== Leucine--tRNA ligase (leuS), Bordetella pertussis ==

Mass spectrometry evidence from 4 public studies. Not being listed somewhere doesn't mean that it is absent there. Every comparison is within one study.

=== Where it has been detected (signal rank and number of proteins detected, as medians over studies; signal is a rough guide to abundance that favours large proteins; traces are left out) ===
cultured cells	#260 of 1500 (4 studies, 75 to 410)

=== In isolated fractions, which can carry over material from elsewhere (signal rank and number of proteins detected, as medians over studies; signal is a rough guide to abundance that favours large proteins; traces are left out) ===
cultured cells, culture medium	#160 of 710 (1 study)

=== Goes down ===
Bordetella pertussis Tohama I bacterial cells grown in Stainer-Scholte medium; JN1 rplN 5'-UTR mutant vs wild type: 2.2x (n=3)